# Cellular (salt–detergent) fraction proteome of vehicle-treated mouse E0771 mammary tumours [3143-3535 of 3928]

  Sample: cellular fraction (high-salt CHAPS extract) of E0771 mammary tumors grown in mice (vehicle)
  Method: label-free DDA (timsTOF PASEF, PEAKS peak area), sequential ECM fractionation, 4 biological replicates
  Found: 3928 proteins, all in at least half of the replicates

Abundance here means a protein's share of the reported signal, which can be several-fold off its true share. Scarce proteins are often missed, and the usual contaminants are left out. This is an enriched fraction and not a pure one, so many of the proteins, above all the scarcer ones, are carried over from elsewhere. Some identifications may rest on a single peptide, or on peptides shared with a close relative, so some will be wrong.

Gene	Amount (ppm)	Detected in	Known location
Galns	5	3/4	lysosome
Napg	5	3/4	membrane and Golgi
Ap2s1	5	3/4	cell membrane and membrane
Tpm2	5	3/4	cytoplasm and cytoskeleton
Arap3	5	3/4	cytoplasm and cell membrane
Cnpy2	4.9	4/4	endoplasmic reticulum
Cma1	4.9	2/4	secreted and cytoplasmic granule
Eif1	4.9	3/4	cytoplasm
Gga1	4.9	3/4	Golgi and endosome membrane
Mfsd10	4.9	3/4	nucleus and cell membrane
Actr5	4.9	3/4	nucleus
Ccdc25	4.9	3/4	cell membrane and endomembrane system
Col6a5	4.9	3/4	secreted and extracellular space
Impa2	4.9	4/4	cytoplasm
Chchd2	4.9	3/4	nucleus and mitochondrion
Naa35	4.9	2/4	cytoplasm
Tep1	4.9	4/4	nucleus and chromosome
Crat	4.9	4/4	endoplasmic reticulum and peroxisome
Tbl1xr1	4.9	3/4	nucleus
Magt1	4.9	3/4	cell membrane and endoplasmic reticulum
Trappc4	4.9	2/4	postsynaptic cell membrane and Golgi
Tmem63a	4.8	4/4	lysosome and early endosome membrane
Snapin	4.8	4/4	membrane and cytoplasm
Cdc34	4.8	3/4	cytoplasm and nucleus
Nop9	4.8	3/4	
Wdr33	4.8	4/4	nucleus
Tbc1d10b	4.8	4/4	cytoplasm
Cdc27	4.8	3/4	nucleus and cytoplasm
Pvalb	4.8	2/4	
Ppm1b	4.8	3/4	cytoplasm and cytosol
Prkcb	4.8	4/4	cytoplasm and nucleus
Cdkn2c	4.8	4/4	
Tmem106b	4.8	4/4	late endosome membrane and lysosome
Elovl1	4.7	2/4	endoplasmic reticulum
Mrpl3	4.7	4/4	mitochondrion
Denr	4.7	4/4	cytoplasm
Mrtfa	4.7	2/4	cytoplasm and nucleus
Commd2	4.7	3/4	cytoplasm
Ppp1r14b	4.7	4/4	cytoplasm
Hmgn1	4.7	3/4	nucleus and cytoplasm
Alkbh5	4.7	4/4	nucleus
Tnfaip8l2	4.7	4/4	cytoplasm and nucleus
Eml1	4.7	4/4	cytoplasm and perinuclear region
Gja1	4.7	3/4	cell membrane and cell junction
Mrps24	4.7	4/4	mitochondrion
Exoc8	4.7	3/4	cytoplasm and perinuclear region
Atp5if1	4.7	3/4	mitochondrion
Hypk	4.7	2/4	nucleus and cytoplasm
Myo9b	4.7	3/4	cytoplasm and cell cortex
Phax	4.6	2/4	nucleus and nucleoplasm
Arfgap2	4.6	3/4	cytoplasm and Golgi
Mbd2	4.6	3/4	nucleus and chromosome
Hopx	4.6	4/4	nucleus and cytoplasm
Sirt2	4.6	4/4	nucleus and cytoplasm
Srek1	4.6	3/4	nucleus
Sec11c	4.6	3/4	endoplasmic reticulum
Rnaseh2a	4.6	4/4	nucleus
Adar	4.5	3/4	cytoplasm and nucleus
Fpgs	4.5	3/4	mitochondrion and cytoplasm
Smg8	4.5	4/4	
Arpp19	4.5	3/4	cytoplasm
Tmed3	4.5	3/4	endoplasmic reticulum and Golgi
Mrpl44	4.5	4/4	mitochondrion
Ppwd1	4.5	4/4	nucleus
Setd6	4.5	4/4	nucleus
Mrpl49	4.5	4/4	mitochondrion
Med23	4.5	3/4	nucleus
Trappc3	4.5	3/4	Golgi and endoplasmic reticulum
Gatb	4.5	3/4	mitochondrion
Ubp1	4.4	3/4	nucleus
Ovca2	4.4	2/4	
Wipi1	4.4	3/4	Golgi and endosome
Smg9	4.4	3/4	
Rab43	4.4	4/4	cytoplasmic vesicle and phagosome
Tbc1d10a	4.4	4/4	cell projection and microvillus
Dcaf1	4.4	4/4	cytoplasm and nucleus
Chid1	4.4	4/4	secreted and lysosome
Synpo	4.4	2/4	cytoplasm and cytoskeleton
Tbc1d4	4.3	4/4	cytoplasm
Nit1	4.3	2/4	mitochondrion and cytoplasm
Stag1	4.3	3/4	nucleus and chromosome
Anln	4.3	4/4	nucleus and cytoplasm
Gpam	4.3	4/4	mitochondrion
Tmem209	4.3	3/4	membrane and nucleus
Rexo2	4.3	3/4	mitochondrion and cytoplasm
Cyp4v2	4.3	4/4	endoplasmic reticulum
Vps37b	4.3	4/4	late endosome membrane
Procr	4.3	3/4	membrane
Nos1	4.3	2/4	cell membrane and sarcolemma
Wdhd1	4.3	3/4	nucleus and nucleoplasm
Tanc1	4.3	3/4	postsynaptic density
Nemf	4.2	3/4	cytoplasm and cytosol
Gtf2i	4.2	4/4	cytoplasm and nucleus
Golph3	4.2	4/4	Golgi and mitochondrion
Cit	4.2	3/4	cytoplasm
Rbm17	4.2	4/4	nucleus
Nkiras2	4.2	3/4	cytoplasm
Atg5	4.2	2/4	cytoplasm and preautophagosomal structure membrane
Rnf7	4.2	3/4	cytoplasm and nucleus
Ptrhd1	4.1	4/4	
Mt1	4.1	4/4	
Stat5b	4.1	4/4	cytoplasm and nucleus
Tor1a	4.1	4/4	endoplasmic reticulum and nucleus
Tmx2	4.1	4/4	endoplasmic reticulum and mitochondrion
Ankmy2	4.1	4/4	cell projection and cilium
Hgh1	4.1	4/4	
Kirrel1	4.1	3/4	cell membrane
Dusp12	4.1	2/4	nucleus and cytoplasm
Pdcd2	4.1	4/4	nucleus
Mrpl9	4.1	2/4	mitochondrion
Mpdu1	4.1	4/4	membrane
Bag1	4.1	3/4	nucleus and cytoplasm
Stau1	4	3/4	cytoplasm and rough endoplasmic reticulum
Cdk9	4	4/4	nucleus and cytoplasm
Stk3	4	3/4	cytoplasm and nucleus
Iqsec1	4	2/4	cytoplasm and nucleus
Itih3	4	3/4	secreted
Pomp	4	4/4	cytoplasm and cytosol
Agfg2	4	3/4	
Exosc3	4	3/4	cytoplasm and nucleus
Hddc2	4	3/4	
Ccz1	4	4/4	lysosome
Virma	3.9	3/4	nucleus and nucleoplasm
Haus5	3.9	4/4	cytoplasm and cytoskeleton
Slc14a1	3.9	3/4	cell membrane and basolateral cell membrane
Golga5	3.9	3/4	Golgi
Cnot10	3.9	3/4	cytoplasm and nucleus
Ripor1	3.9	3/4	cytoplasm and Golgi
Jun	3.9	4/4	nucleus
Vmp1	3.9	4/4	endoplasmic reticulum and cell membrane
Prmt3	3.9	4/4	cytoplasm and cytosol
Arhgap22	3.9	3/4	cytoplasm and nucleus
Sacs	3.9	3/4	cytoplasm
Adam17	3.9	4/4	cell membrane and secreted
Rpap1	3.8	4/4	nucleus
Clec2d	3.8	3/4	cell membrane
Kdm3b	3.8	3/4	nucleus
Edf1	3.8	3/4	cytoplasm and nucleus
Txnrd2	3.8	3/4	mitochondrion
Dhx57	3.8	3/4	
Tmem176b	3.8	4/4	nucleus
Cog2	3.8	3/4	Golgi
Qsox2	3.8	3/4	membrane
Phf6	3.8	4/4	nucleus and nucleolus
Mndal	3.8	4/4	nucleus
Helz	3.8	3/4	nucleus
Vps18	3.8	2/4	late endosome membrane and lysosome
Relch	3.8	3/4	recycling endosome and Golgi
Trip6	3.8	4/4	cytoplasm and cytoskeleton
Wdr6	3.8	3/4	cytoplasm
Nsun4	3.8	3/4	mitochondrion
Efemp2	3.8	4/4	secreted and extracellular space
Rbbp5	3.7	3/4	nucleus
Rnaseh2b	3.7	4/4	nucleus
Ptpn2	3.7	3/4	endoplasmic reticulum and nucleus
Rnf114	3.7	3/4	cytoplasm and nucleus
Jak1	3.7	3/4	endomembrane system
Slc44a2	3.7	4/4	cell membrane and mitochondrion
Atp7a	3.7	4/4	Golgi and cell membrane
Echdc1	3.6	3/4	cytoplasm and cytosol
Toe1	3.6	4/4	nucleus and nucleolus
Casp1	3.6	2/4	cytoplasm and cell membrane
Cdc16	3.6	3/4	
Polr3h	3.6	3/4	nucleus
Il6st	3.6	3/4	cell membrane
Srgap2	3.6	4/4	cell membrane and cell projection
Raf1	3.6	4/4	cytoplasm and cell membrane
Spryd4	3.6	4/4	
Smyd2	3.6	2/4	cytoplasm and cytosol
Mcmbp	3.6	4/4	nucleus
Brat1	3.6	4/4	nucleus and cytoplasm
Rcn3	3.6	3/4	endoplasmic reticulum
Dguok	3.6	4/4	mitochondrion and cytoplasm
Afg2a	3.6	3/4	cytoplasm and mitochondrion
Naf1	3.6	3/4	cytoplasm and nucleus
Use1	3.6	2/4	endoplasmic reticulum
Ccnt1	3.6	3/4	nucleus
Kti12	3.6	3/4	
Adam10	3.5	4/4	cell membrane and Golgi
Gzmb	3.5	2/4	secreted and cytolytic granule
Tia1	3.5	4/4	nucleus and cytoplasm
Arrb1	3.5	4/4	cytoplasm and nucleus
Cers6	3.5	4/4	endoplasmic reticulum
Triobp	3.5	3/4	nucleus and cytoplasm
Serinc1	3.5	4/4	endoplasmic reticulum
Epm2aip1	3.5	3/4	endoplasmic reticulum
Samd4b	3.5	3/4	cytoplasm and nucleus
Cog3	3.5	3/4	Golgi
Ppil2	3.5	3/4	nucleus
Eri3	3.5	3/4	
Fam50a	3.4	3/4	nucleus
Lias	3.4	4/4	mitochondrion
Lonp2	3.4	2/4	peroxisome
Cfi	3.4	2/4	secreted and extracellular space
Scrib	3.4	3/4	cell membrane and cell junction
Polr3d	3.4	3/4	nucleus
Thoc6	3.4	2/4	nucleus
Pou3f3	3.4	2/4	nucleus
Fuca1	3.4	3/4	lysosome
Clybl	3.4	3/4	mitochondrion
Hsd17b7	3.4	2/4	endoplasmic reticulum
Osbpl8	3.4	3/4	endoplasmic reticulum and nucleus
Ltn1	3.3	2/4	cytoplasm and cytosol
Ldlrap1	3.3	3/4	cytoplasm
Ctbs	3.3	3/4	lysosome
Pusl1	3.3	4/4	
Myo6	3.3	3/4	Golgi and nucleus
Ntpcr	3.3	3/4	
Cdk5rap3	3.3	2/4	endoplasmic reticulum and cytoplasm
Nelfa	3.3	3/4	nucleus
Pon1	3.3	3/4	secreted and extracellular space
Agpat1	3.3	3/4	endoplasmic reticulum
Map1lc3b	3.3	3/4	cytoplasmic vesicle and autophagosome membrane
Mdc1	3.3	3/4	nucleus and chromosome
Icam1	3.3	2/4	membrane
Ints6	3.3	3/4	nucleus and chromosome
Rpp38	3.3	3/4	nucleus and nucleolus
Chm	3.3	3/4	cytoplasm and cytosol
Cst3	3.3	3/4	secreted
Wrap53	3.2	4/4	nucleus and cajal body
Met	3.2	4/4	membrane
Tex2	3.2	4/4	endoplasmic reticulum and nucleus
Gan	3.2	4/4	cytoplasm and cytoskeleton
Pdpk1	3.2	4/4	cytoplasm and nucleus
Cfdp1	3.2	3/4	chromosome and centromere
Syne1	3.2	2/4	nucleus and cytoplasm
Atp2c1	3.2	3/4	Golgi
Zbp1	3.2	2/4	cytoplasm and nucleus
Zbtb7a	3.2	2/4	nucleus
Chaf1b	3.2	3/4	nucleus and cytoplasm
Znf638	3.2	3/4	nucleus
P3h3	3.2	4/4	endoplasmic reticulum
Gzma	3.2	2/4	secreted and cytoplasmic granule
Gfod1	3.2	3/4	secreted
Bola3	3.2	3/4	mitochondrion
Gid8	3.2	4/4	cytoplasm and nucleus
Rmdn1	3.2	2/4	cytoplasm and cytoskeleton
Kif2c	3.2	2/4	cytoplasm and cytoskeleton
Eng	3.2	3/4	cell membrane
Cox15	3.2	3/4	mitochondrion
Piezo1	3.1	3/4	endoplasmic reticulum and cell membrane
Ppp2r5e	3.1	2/4	cytoplasm
Brd4	3.1	4/4	nucleus and chromosome
Qtrt1	3.1	4/4	cytoplasm and mitochondrion
Auh	3.1	3/4	mitochondrion
Fnbp4	3.1	4/4	
IG-L	3.1	3/4	
Pdk1	3.1	4/4	mitochondrion
Thbs2	3.1	2/4	
Tbc1d1	3.1	3/4	nucleus
Tmem167a	3.1	3/4	Golgi
Abhd10	3	4/4	mitochondrion
Cant1	3	2/4	endoplasmic reticulum and Golgi
Sh3pxd2b	3	2/4	cytoplasm and cell projection
Tbc1d13	3	3/4	membrane and cytoplasm
Rnaseh1	3	4/4	cytoplasm
Atm	3	3/4	nucleus and cytoplasmic vesicle
Gch1	3	2/4	cytoplasm and nucleus
Taco1	3	3/4	mitochondrion
Trmt2a	3	2/4	cytoplasm and cytosol
Mtcl2	3	3/4	secreted and cytoplasm
Tdrd7	3	3/4	cytoplasm
Btd	3	4/4	secreted and extracellular space
Wtap	3	3/4	nucleus and nucleoplasm
Rptor	2.9	2/4	cytoplasm and lysosome
Gramd4	2.9	3/4	mitochondrion and endoplasmic reticulum
Gins1	2.9	4/4	nucleus and chromosome
mt-Nd3	2.9	3/4	mitochondrion
Commd9	2.9	3/4	nucleus and cytoplasmic vesicle
Glce	2.9	3/4	Golgi
Hsf1	2.9	2/4	nucleus and cytoplasm
Vav1	2.9	3/4	
Dnaaf10	2.9	2/4	dynein axonemal particle
Plekha2	2.9	3/4	cytoplasm and cell membrane
Pogz	2.9	3/4	nucleus and chromosome
Cnot11	2.9	2/4	cytoplasm and nucleus
Plscr1	2.9	3/4	cell membrane and nucleus
Pik3r4	2.8	3/4	late endosome and cytoplasmic vesicle
Prg2	2.8	2/4	secreted
Armc6	2.8	2/4	
Mob4	2.8	2/4	cytoplasm and perinuclear region
Cnot3	2.8	2/4	nucleus and cytoplasm
Pir	2.8	2/4	nucleus and cytoplasm
Med16	2.8	2/4	nucleus
Cdv3	2.8	4/4	cytoplasm
Lrch4	2.8	2/4	cell membrane
Med27	2.8	2/4	nucleus
Apoc3	2.8	2/4	secreted
Plpp1	2.8	2/4	cell membrane and apical cell membrane
Rps6kb1	2.8	2/4	cytoplasm and synapse
Urb1	2.8	3/4	nucleus and nucleolus
Gopc	2.8	3/4	cytoplasm and Golgi
Pbrm1	2.8	3/4	nucleus
Mnat1	2.8	2/4	nucleus
Ecsit	2.8	2/4	cytoplasm and nucleus
Tubg1	2.8	4/4	cytoplasm and cytoskeleton
Pald1	2.8	3/4	cytoplasm and cytosol
Cfap36	2.8	3/4	nucleus and cytoplasm
Rai14	2.7	3/4	cytoplasm and cytoskeleton
Tmem263	2.7	4/4	membrane
Pip4p1	2.7	3/4	late endosome membrane and lysosome
Polr3e	2.7	3/4	nucleus
Polr1g	2.7	3/4	nucleus and nucleolus
Nanp	2.7	3/4	
Ston1	2.7	2/4	cytoplasm and membrane
Gfpt2	2.7	2/4	
Nf1	2.7	2/4	nucleus and nucleolus
Bcr	2.7	3/4	postsynaptic density and cell projection
Wapl	2.7	3/4	nucleus and chromosome
Llgl1	2.6	2/4	early endosome membrane and Golgi
Abcb1a	2.6	3/4	cell membrane and apical cell membrane
Marcksl1	2.6	4/4	cytoplasm and cytoskeleton
Mrpl50	2.6	4/4	mitochondrion
Pold3	2.6	3/4	cytoplasm and nucleus
Slc30a9	2.6	2/4	mitochondrion and nucleus
Eml4	2.6	3/4	cytoplasm and cytoskeleton
Sigirr	2.6	4/4	membrane
Rrp7a	2.6	4/4	nucleus and nucleolus
Os9	2.6	3/4	endoplasmic reticulum
Fads1	2.6	2/4	endoplasmic reticulum and mitochondrion
Exoc6b	2.6	4/4	
Znf598	2.6	3/4	cytoplasm and cytosol
Telo2	2.6	2/4	cytoplasm and membrane
Rbm26	2.6	3/4	
Polr2i	2.6	4/4	nucleus and nucleolus
Znfx1	2.5	4/4	mitochondrion and cytoplasm
Pitpnm1	2.5	4/4	cytoplasm and Golgi
Prkd2	2.5	3/4	cytoplasm and cell membrane
Slc27a1	2.5	3/4	cell membrane and mitochondrion
Pdlim7	2.5	3/4	cytoplasm and cytoskeleton
Aars2	2.5	3/4	mitochondrion
Aldh3b1	2.5	3/4	cell membrane
Man1a2	2.5	2/4	Golgi
Tacc3	2.5	2/4	cytoplasm and cytoskeleton
Runx1	2.5	3/4	nucleus
Cyria	2.5	3/4	membrane
Heatr6	2.5	3/4	
Smad4	2.5	2/4	cytoplasm and nucleus
Eogt	2.5	2/4	endoplasmic reticulum
Mettl16	2.5	4/4	nucleus and cytoplasm
Nup50	2.5	2/4	nucleus and nuclear pore complex
Vps13a	2.5	2/4	mitochondrion and endoplasmic reticulum
Prrc2c	2.5	3/4	cytoplasm and stress granule
Ndufv2	2.5	3/4	mitochondrion
Gak	2.5	2/4	cytoplasm and perinuclear region
Sdc1	2.5	3/4	membrane and secreted
Tollip	2.4	3/4	cytoplasm and endosome
Ctss	2.4	4/4	lysosome and secreted
Bet1	2.4	3/4	endoplasmic reticulum and Golgi
Ints9	2.4	4/4	nucleus and cytoplasm
Fcgrt	2.4	2/4	cell membrane and endosome membrane
Idi1	2.4	2/4	peroxisome
Tbpl1	2.4	3/4	cytoplasm and nucleus
Heatr5b	2.4	4/4	cytoplasm and perinuclear region
Tsen34	2.4	2/4	nucleus and nucleolus
Hcls1	2.4	3/4	mitochondrion
Zswim8	2.4	3/4	cytoplasm and cytosol
Brms1l	2.4	2/4	nucleus
Srsf4	2.4	3/4	nucleus
Cdh5	2.4	3/4	cell junction and adherens junction
Pwp1	2.3	3/4	nucleus and nucleolus
Specc1	2.3	2/4	nucleus and membrane
Septin4	2.3	2/4	cytoplasm and cell projection
Parg	2.3	3/4	nucleus
Dph2	2.3	3/4	
Ythdf2	2.3	3/4	cytoplasm and cytosol
Dicer1	2.3	4/4	cytoplasm
Sars2	2.3	3/4	mitochondrion
Larp4b	2.3	3/4	cytoplasm and cytosol
Adarb1	2.3	2/4	nucleus and nucleolus
Mre11	2.3	2/4	nucleus and chromosome
Dnajc8	2.3	2/4	nucleus
Elp5	2.3	3/4	nucleus and cytoplasm
Tsr2	2.3	2/4	
Rps27l	2.3	2/4	
Itga2b	2.3	2/4	membrane
Plscr3	2.3	3/4	mitochondrion and nucleus
Exd2	2.2	2/4	mitochondrion and nucleus
Ddx55	2.2	4/4	nucleus and nucleoplasm
Nxt1	2.2	2/4	nucleus and cytoplasm
Stim2	2.2	4/4	endoplasmic reticulum
Rtf1	2.2	2/4	nucleus and nucleoplasm
Slc66a3	2.2	2/4	membrane
Oasl2	2.2	2/4	
Adgre5	2.2	2/4	cell membrane and secreted
Mcam	2.2	2/4	membrane
Trappc12	2.2	3/4	endoplasmic reticulum and nucleus
Dpy30	2.2	2/4	nucleus and Golgi
Hars2	2.2	2/4	mitochondrion
Vamp3	2.2	3/4	early endosome membrane and recycling endosome membrane
Ndufa7	2.2	3/4	mitochondrion
Clec10a	2.2	2/4	membrane
Pik3c3	2.2	2/4	midbody and late endosome